== Mus musculus P01647 Ig kappa chain V-V region HP 124E1 ==

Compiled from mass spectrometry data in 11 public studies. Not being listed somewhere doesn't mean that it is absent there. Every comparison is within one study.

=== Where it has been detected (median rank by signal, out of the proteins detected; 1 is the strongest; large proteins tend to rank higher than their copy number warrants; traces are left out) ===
* ascites | no. 330 of 1500 (2 studies, 77 to 580)
* bronchoalveolar lavage fluid | no. 810 of 1900 (2 studies, 200 to 1400)
* stomach | no. 3800 of 7700 (1 study)
* kidney glomerulus | no. 4400 of 8800 (1 study)
* brain | no. 4200 of 6100 (1 study)
* visceral adipose tissue | no. 5700 of 8700 (1 study)
* subcutaneous adipose tissue | no. 5900 of 8700 (1 study)

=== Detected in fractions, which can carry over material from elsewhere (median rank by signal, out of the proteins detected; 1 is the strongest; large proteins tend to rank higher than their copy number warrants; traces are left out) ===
* blood serum, VLDL | no. 260 of 960 (1 study)

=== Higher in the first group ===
* 12 days after Trypanosoma brucei brucei infection vs before infection, in control Black mice — blood plasma of C57BL/6 (Black) mice — 3.6x (n=3)
* 12 days after Trypanosoma brucei brucei infection vs before infection, in haptoglobin-knockout mice — blood plasma of haptoglobin-knockout mice — 13x (n=3)

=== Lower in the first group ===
* anti-IgM + anti-CD40 (40 h) vs naive — B cells purified from lymph nodes of adult C57BL/6 mice — 1.6x (n=3)
* anti-IgM + anti-CD40 + IL-4 (40 h) vs naive — B cells purified from lymph nodes of adult C57BL/6 mice — 2.7x (n=3)
* anti-IgM + IL-4 (40 h) vs naive — B cells purified from lymph nodes of adult C57BL/6 mice — 2.8x (n=3)